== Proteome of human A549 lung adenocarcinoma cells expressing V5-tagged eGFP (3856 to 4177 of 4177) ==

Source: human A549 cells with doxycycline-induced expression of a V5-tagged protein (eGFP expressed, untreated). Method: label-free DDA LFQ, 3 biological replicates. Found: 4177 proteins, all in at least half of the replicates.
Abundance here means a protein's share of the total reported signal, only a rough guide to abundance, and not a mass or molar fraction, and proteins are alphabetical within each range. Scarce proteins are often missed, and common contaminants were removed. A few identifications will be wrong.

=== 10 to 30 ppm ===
Acyl-CoA dehydrogenase family member 10 (ACAD10); Actin-related protein 5 (ACTR5); Adenylate cyclase type 9 (ADCY9); Beta-adducin (ADD2); N(4)-(beta-N-acetylglucosaminyl)-L-asparaginase (AGA); A-kinase anchor protein 8-like (AKAP8L); 5-aminolevulinate synthase, non-specific, mitochondrial (ALAS1); Retinaldehyde dehydrogenase 3 (ALDH1A3); AMP deaminase 2 (AMPD2); Anaphase-promoting complex subunit 4 (ANAPC4); Cotranscriptional regulator ARB2A (ARB2A); Rho GTPase-activating protein 5 (ARHGAP5); Isoaspartyl peptidase/L-asparaginase (ASRGL1); Calcium-transporting ATPase type 2C member 1 (ATP2C1); V-type proton ATPase 116 kDa subunit a 2 (ATP6V0A2); ATP synthase mitochondrial F1 complex assembly factor 2 (ATPAF2); Tyrosine-protein kinase receptor UFO (AXL).
Bromodomain adjacent to zinc finger domain protein 2A (BAZ2A); RecQ-like DNA helicase BLM (BLM); Carbonic anhydrase 9 (CA9); Calcium/calmodulin-dependent protein kinase type II subunit gamma (CAMK2G); Calmodulin-regulated spectrin-associated protein 1 (CAMSAP1); Caspase-7 (CASP7); Coiled-coil and C2 domain-containing protein 1B (CC2D1B); Girdin (CCDC88A); Coiled-coil domain-containing protein 93 (CCDC93); Translation initiation factor eIF2 assembly protein (CDC123); Cell division cycle protein 16 homolog (CDC16); Cell division cycle-associated protein 2 (CDCA2); Threonylcarbamoyladenosine tRNA methylthiotransferase (CDKAL1); CDKN2AIP N-terminal-like protein (CDKN2AIPNL); Centromere protein F (CENPF); Chromosome transmission fidelity protein 18 homolog (CHTF18); Inhibitor of nuclear factor kappa-B kinase subunit alpha (CHUK).
Metal transporter CNNM2 (CNNM2); CCR4-NOT transcription complex subunit 11 (CNOT11); Peroxisomal carnitine O-octanoyltransferase (CROT); Cytoplasmic tRNA 2-thiolation protein 1 (CTU1); Pre-mRNA-splicing factor CWC25 homolog (CWC25); Death-associated protein kinase 3 (DAPK3); DDB1- and CUL4-associated factor 7 (DCAF7); Deoxycytidine kinase (DCK); Microprocessor complex subunit DGCR8 (DGCR8); Disks large-associated protein 5 (DLGAP5); DNL-type zinc finger protein (DNLZ); Dedicator of cytokinesis protein 7 (DOCK7); Kinetochore-associated protein DSN1 homolog (DSN1); Protein ecdysoneless homolog (ECD); EH domain-binding protein 1-like protein 1 (EHBP1L1); EH domain-containing protein 4 (EHD4); Translation initiation factor eIF2B subunit alpha (EIF2B1).
Eukaryotic translation initiation factor 4E transporter (EIF4ENIF1); Ectonucleotide pyrophosphatase/phosphodiesterase family member 1 (ENPP1); Endoplasmic reticulum aminopeptidase 1 (ERAP1); General transcription and DNA repair factor IIH helicase subunit XPD (ERCC2); DNA repair endonuclease XPF (ERCC4); Exocyst complex component 6 (EXOC6); Protein FAM177A1 (FAM177A1); Protein FAM83D (FAM83D); rRNA-processing protein FCF1 homolog (FCF1); FYVE, RhoGEF and PH domain-containing protein 4 (FGD4); Formin-binding protein 4 (FNBP4); Forkhead box protein K2 (FOXK2); Tissue alpha-L-fucosidase (FUCA1); GA-binding protein alpha chain (GABPA); Beta-1,3-galactosyl-O-glycosyl-glycoprotein beta-1,6-N-acetylglucosaminyltransferase 3 (GCNT3); FAD-linked sulfhydryl oxidase ALR (GFER); D-glucuronyl C5-epimerase (GLCE).
Zinc finger protein GLIS3 (GLIS3); Guanine nucleotide-binding protein-like 1 (GNL1); Protein GPR108 (GPR108); G protein pathway suppressor 2 (GPS2); Glycogen synthase kinase-3 beta (GSK3B); General transcription factor IIH subunit 1 (GTF2H1); E3 ubiquitin-protein ligase HECTD3 (HECTD3); Protein Hikeshi (HIKESHI); Holliday junction recognition protein (HJURP); BLOC-2 complex member HPS6 (HPS6); Interferon-induced 35 kDa protein (IFI35); Inhibitor of nuclear factor kappa-B kinase subunit beta (IKBKB); Protein IMPACT (IMPACT); BTB/POZ domain-containing protein KCTD15 (KCTD15); Kinesin-like protein KIFC1 (KIFC1); Importin subunit alpha-7 (KPNA6); Galectin-related protein (LGALSL).
E3 ubiquitin-protein ligase listerin (LTN1); Protein LTV1 homolog (LTV1); Mannosyl-oligosaccharide 1,2-alpha-mannosidase IB (MAN1A2); Amine oxidase [flavin-containing] A (MAOA); MAP7 domain-containing protein 1 (MAP7D1); Mediator of RNA polymerase II transcription subunit 25 (MED25); MAX gene-associated protein (MGA); E3 ubiquitin-protein ligase MIB1 (MIB1); Large ribosomal subunit protein mL54 (MRPL54); Mitochondrial ribosome-associated GTPase 1 (MTG1); Myotubularin-related protein 10 (MTMR10); Unconventional myosin-VI (MYO6); N-alpha-acetyltransferase 38, NatC auxiliary subunit (NAA38); Condensin-2 complex subunit D3 (NCAPD3); Nuclear factor NF-kappa-B p100 subunit (NFKB2); Nipped-B-like protein (NIPBL); Nitric oxide-associated protein 1 (NOA1).
E3 SUMO-protein ligase NSE2 (NSMCE2); 5'-nucleotidase (NT5E); NUAK family SNF1-like kinase 2 (NUAK2); Cytosolic Fe-S cluster assembly factor NUBP1 (NUBP1); Oxysterol-binding protein-related protein 11 (OSBPL11); Oxysterol-binding protein-related protein 3 (OSBPL3); Phosphofurin acidic cluster sorting protein 1 (PACS1); Poly [ADP-ribose] polymerase 2 (PARP2); Protein polybromo-1 (PBRM1); Pterin-4-alpha-carbinolamine dehydratase 2 (PCBD2); Programmed cell death protein 4 (PDCD4); Geranylgeranyl transferase type-1 subunit beta (PGGT1B); Polyhomeotic-like protein 3 (PHC3); Pleckstrin homology domain-containing family A member 5 (PLEKHA5); DNA polymerase epsilon catalytic subunit A (POLE); E3 ubiquitin-protein ligase PPP1R11 (PPP1R11); Calcineurin subunit B type 1 (PPP3R1).
Pre-mRNA-processing factor 39 (PRPF39); Tyrosine-protein phosphatase non-receptor type 6 (PTPN6); Glutamyl-tRNA(Gln) amidotransferase subunit A, mitochondrial (QRSL1); Geranylgeranyl transferase type-2 subunit beta (RABGGTB); Ras-related protein Rap-2c (RAP2C); Probable arginine--tRNA ligase, mitochondrial (RARS2); RNA-binding protein 6 (RBM6); Serine/threonine-protein kinase RIO1 (RIOK1); Serine/threonine-protein kinase RIO2 (RIOK2); Ribonuclease P protein subunit p25 (RPP25); Ras-related GTP-binding protein C (RRAGC); Store-operated calcium entry-associated regulatory factor (SARAF); Selenoprotein S (SELENOS); Serine incorporator 3 (SERINC3); Histone-lysine N-methyltransferase SETD2 (SETD2); Probable helicase senataxin (SETX); Splicing factor, suppressor of white-apricot homolog (SFSWAP).
Paired amphipathic helix protein Sin3b (SIN3B); Solute carrier family 23 member 2 (SLC23A2); Mitochondrial ornithine transporter 1 (SLC25A15); Zinc transporter ZIP3 (SLC39A3); Electrogenic sodium bicarbonate cotransporter 1 (SLC4A4); SWI/SNF-related matrix-associated actin-dependent regulator of chromatin subfamily A containing DEAD/H box 1 (SMARCAD1); Histone-lysine N-methyltransferase SMYD3 (SMYD3); Kinetochore protein Spc25 (SPC25); Cytospin-A (SPECC1L); SLIT-ROBO Rho GTPase-activating protein 1 (SRGAP1); Protein phosphatase Slingshot homolog 3 (SSH3); Serine/threonine-protein kinase 38 (STK38); Antigen peptide transporter 1 (TAP1); RISC-loading complex subunit TARBP2 (TARBP2); Protein TASOR (TASOR); Serine/threonine-protein kinase TBK1 (TBK1); Tuftelin-interacting protein 11 (TFIP11).
Transmembrane protein 161A (TMEM161A); Transmembrane protein 59 (TMEM59); Trafficking protein particle complex subunit 1 (TRAPPC1); Trafficking protein particle complex subunit 3 (TRAPPC3); Activating signal cointegrator 1 (TRIP4); Testis-specific Y-encoded-like protein 1 (TSPYL1); 18S rRNA aminocarboxypropyltransferase (TSR3); Upstream-binding protein 1 (UBP1); E3 ubiquitin-protein ligase UBR2 (UBR2); UBX domain-containing protein 6 (UBXN6); UBX domain-containing protein 8 (UBXN8); Vesicle-associated membrane protein 7 (VAMP7); Guanine nucleotide exchange factor VAV2 (VAV2); Intermembrane lipid transfer protein VPS13A (VPS13A); Vacuolar protein sorting-associated protein 18 homolog (VPS18); Vacuolar protein-sorting-associated protein 36 (VPS36); WASH complex subunit 3 (WASHC3).
Protein Wiz (WIZ); ATPase WRNIP1 (WRNIP1); Exportin-4 (XPO4); Exportin-T (XPOT); Protein YIPF3 (YIPF3); Palmitoyltransferase ZDHHC13 (ZDHHC13); mRNA decay activator protein ZFP36L2 (ZFP36L2); Zinc finger protein 280C (ZNF280C); Zinc finger protein 574 (ZNF574); Cytoplasmic 60S subunit biogenesis factor ZNF622 (ZNF622); Protein zyg-11 homolog B (ZYG11B); Zinc finger ZZ-type and EF-hand domain-containing protein 1 (ZZEF1).

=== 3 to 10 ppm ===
Adhesion G-protein coupled receptor G2 (ADGRG2); AF4/FMR2 family member 4 (AFF4); Arf-GAP domain and FG repeat-containing protein 2 (AGFG2); RAC-alpha serine/threonine-protein kinase (AKT1); GDP-Man:Man(3)GlcNAc(2)-PP-Dol alpha-1,2-mannosyltransferase (ALG11); Anaphase-promoting complex subunit 16 (ANAPC16); Ankyrin repeat domain-containing protein 17 (ANKRD17); AP-1 complex subunit gamma-like 2 (AP1G2).
AP-1 complex subunit sigma-1A (AP1S1); Arf-GAP with Rho-GAP domain, ANK repeat and PH domain-containing protein 1 (ARAP1); Rho GTPase-activating protein 11A (ARHGAP11A); E3 ubiquitin-protein ligase ARIH2 (ARIH2); ADP-ribosylation factor-like protein 2 (ARL2); Bile acid-CoA:amino acid N-acyltransferase (BAAT); BRISC and BRCA1-A complex member 1 (BABAM1); Breast carcinoma-amplified sequence 1 (BCAS1).
BLOC-1-related complex subunit 6 (BORCS6); Bromodomain-containing protein 7 (BRD7); UPF0696 protein C11orf68 (C11orf68); C1GALT1-specific chaperone 1 (C1GALT1C1); Cyclin-Y (CCNY); Serine/threonine-protein kinase MRCK alpha (CDC42BPA); Centrosomal protein of 131 kDa (CEP131); Cap-specific mRNA (nucleoside-2'-O-)-methyltransferase 1 (CMTR1).
Cap-specific mRNA (nucleoside-2'-O-)-methyltransferase 2 (CMTR2); Conserved oligomeric Golgi complex subunit 8 (COG8); Cytoplasmic polyadenylation element-binding protein 4 (CPEB4); Cytokine receptor-like factor 3 (CRLF3); Lambda-crystallin homolog (CRYL1); Tyrosine-protein kinase CSK (CSK); Casein kinase I isoform gamma-1 (CSNK1G1); D-2-hydroxyglutarate dehydrogenase, mitochondrial (D2HGDH).
Death domain-associated protein 6 (DAXX); Probable ATP-dependent RNA helicase DHX34 (DHX34); Dedicator of cytokinesis protein 8 (DOCK8); ER degradation-enhancing alpha-mannosidase-like protein 3 (EDEM3); Eukaryotic elongation factor 2 kinase (EEF2K); Mitochondrial enolase superfamily member 1 (ENOSF1); Band 4.1-like protein 5 (EPB41L5); Bifunctional epoxide hydrolase 2 (EPHX2).
EPM2A-interacting protein 1 (EPM2AIP1); Steroid hormone receptor ERR1 (ESRRA); Formin-like protein 2 (FMNL2); ADP-ribosylation factor-binding protein GGA1 (GGA1); mRNA export factor GLE1 (GLE1); Glycolipid transfer protein (GLTP); GTP-binding protein 1 (GTPBP1); Putative GTP-binding protein 6 (GTPBP6).
HAUS augmin-like complex subunit 2 (HAUS2); HAUS augmin-like complex subunit 5 (HAUS5); Histone deacetylase 3 (HDAC3); Huntingtin-interacting protein 1-related protein (HIP1R); HIRA-interacting protein 3 (HIRIP3); Alpha-L-iduronidase (IDUA); Integrator complex subunit 6 (INTS6); Protein ITPRID2 (ITPRID2).
Voltage-gated potassium channel subunit beta-2 (KCNAB2); Kinesin-like protein KIF3A (KIF3A); Histone-lysine N-methyltransferase 2D (KMT2D); Serine/threonine-protein kinase LMTK2 (LMTK2); Volume-regulated anion channel subunit LRRC8D (LRRC8D); MAP7 domain-containing protein 2 (MAP7D2); MAP/microtubule affinity-regulating kinase 3 (MARK3); Calcium uniporter regulatory subunit MCUb, mitochondrial (MCUB).
Mediator of RNA polymerase II transcription subunit 21 (MED21); Molybdate-anion transporter (MFSD5); [F-actin]-monooxygenase MICAL3 (MICAL3); Protein MIS12 homolog (MIS12); Muskelin (MKLN1); NADH-ubiquinone oxidoreductase chain 1 (MT-ND1); Metastasis-associated protein MTA3 (MTA3); Phosphatidylinositol-3-phosphate phosphatase MTMR1 (MTMR1).
Methionine synthase reductase (MTRR); N-alpha-acetyltransferase 16, NatA auxiliary subunit (NAA16); NADPH-dependent diflavin oxidoreductase 1 (NDOR1); Adaptin ear-binding coat-associated protein 2 (NECAP2); Nuclear exosome regulator NRDE2 (NRDE2); Nuclear valosin-containing protein-like (NVL); 5-oxoprolinase (OPLAH); OTU domain-containing protein 7B (OTUD7B/OTUD7A).
Peroxisomal ATPase PEX1 (PEX1); CDP-diacylglycerol--glycerol-3-phosphate 3-phosphatidyltransferase, mitochondrial (PGS1); Phosphorylase b kinase regulatory subunit alpha, liver isoform (PHKA2); Phosphorylase b kinase gamma catalytic chain, liver/testis isoform (PHKG2); 1-phosphatidylinositol 4,5-bisphosphate phosphodiesterase beta-4 (PLCB4); Pleckstrin homology domain-containing family A member 7 (PLEKHA7); Protein PML (PML); Patatin-like phospholipase domain-containing protein 2 (PNPLA2).
Protein O-glucosyltransferase 1 (POGLUT1); DNA polymerase subunit gamma-2 (POLG2); Liprin-beta-2 (PPFIBP2); Serine/threonine-protein kinase D2 (PRKD2); Protein PRRC2B (PRRC2B); Proteasome subunit beta type-8 (PSMB8); Proteasome assembly chaperone 3 (PSMG3); R3H domain-containing protein 1 (R3HDM1).
Ras-related protein Rab-33B (RAB33B); Ras-related protein Rab-3D (RAB3D); RNA-binding protein 33 (RBM33); Receptor-interacting serine/threonine-protein kinase 2 (RIPK2); Regulator of microtubule dynamics protein 2 (RMDN2); RNA-binding region-containing protein 3 (RNPC3); Protein XRP2 (RP2); Retinitis pigmentosa 9 protein (RP9).
Pseudouridylate synthase RPUSD4, mitochondrial (RPUSD4); Ras-responsive element-binding protein 1 (RREB1); NAD(+) hydrolase SARM1 (SARM1); Myotubularin-related protein 5 (SBF1); Leucine-rich repeat protein SHOC-2 (SHOC2); Ribosome biogenesis protein SLX9 homolog (SLX9); Mothers against decapentaplegic homolog 5 (SMAD5); Essential MCU regulator, mitochondrial (SMDT1).
Sorting nexin-17 (SNX17); S1 RNA-binding domain-containing protein 1 (SRBD1); Helicase SRCAP (SRCAP); SRSF protein kinase 2 (SRPK2); SURP and G-patch domain-containing protein 1 (SUGP1); Transcription initiation factor TFIID subunit 7 (TAF7); Transcription factor 20 (TCF20); Transcription factor E3 (TFE3).
Probable tRNA(His) guanylyltransferase (THG1L); Thymidine kinase 2, mitochondrial (TK2); Transmembrane protein 131 (TMEM131); Transmembrane protein 209 (TMEM209); Tensin-4 (TNS4); DNA topoisomerase 3-alpha (TOP3A); Trophoblast glycoprotein (TPBG); E3 ubiquitin-protein ligase TRIM32 (TRIM32).
tRNA (guanine(26)-N(2))-dimethyltransferase (TRMT1); Tuberin (TSC2); Tetratricopeptide repeat protein 13 (TTC13); Terminal uridylyltransferase 7 (TUT7); Ubiquitin-associated domain-containing protein 2 (UBAC2); Ubiquitin carboxyl-terminal hydrolase 34 (USP34); Zinc finger protein 428 (ZNF428); E3 SUMO-protein ligase ZNF451 (ZNF451).
E3 ubiquitin-protein ligase ZNRF2 (ZNRF2).

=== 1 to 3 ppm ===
Calmodulin-regulated spectrin-associated protein 3 (CAMSAP3); Unconventional myosin-Id (MYO1D); Protein lifeguard 3 (TMBIM1).